Title: Hydroxylysine kinase (HYKK) in Homo sapiens [A2RU49]

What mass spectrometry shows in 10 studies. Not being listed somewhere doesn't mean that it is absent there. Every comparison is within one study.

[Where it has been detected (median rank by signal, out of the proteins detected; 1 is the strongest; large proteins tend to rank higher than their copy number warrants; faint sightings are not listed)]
A549 cells  rank 5300 of 7900 (3 studies, 3900 to 6500)

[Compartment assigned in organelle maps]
cytosol  HEK293 cells

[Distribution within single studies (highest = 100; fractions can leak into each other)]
HCC1419 cells 100, T47D cells 93, MCF7 cells 63, SUM149PT cells 60, down to CAL-51 cells 42
KARPAS-45 cells 100, A3 cells 97, COG-LL-332h cells 88, MOLT-3 cells 86, down to Kasumi-9 cells 22

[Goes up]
5 µM FRB44 vs untreated — patient-derived GNS166 glioma stem cells cultured as adherent neural stem cell cultures — 1.9× (n=4)
day 2 vs day 0 of neuronal differentiation — H9 human embryonic stem cells differentiating into induced neurons by NGN2 induction — 1.3× (n=2)
day 4 vs day 0 of neuronal differentiation — H9 human embryonic stem cells differentiating into induced neurons by NGN2 induction — 1.4× (n=2)
day 6 vs day 0 of neuronal differentiation — H9 human embryonic stem cells differentiating into induced neurons by NGN2 induction — 1.5× (n=2)
day 8 vs day 0 of neuronal differentiation — H9 human embryonic stem cells differentiating into induced neurons by NGN2 induction — 1.8× (n=2); this study has 2 more such comparisons
RMC-7977 (168 h) vs DMSO — human PANC-1 pancreatic cancer cells — 7.5× (n=3)
differentiation for 10 days vs undifferentiated, wild type — human SH-SY5Y neuroblastoma cells — quantified only in WT differentiated 10 (n=3)

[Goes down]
cisplatin vs dimethylformamide vehicle — human A549 lung carcinoma cells — 1.9× (n=5)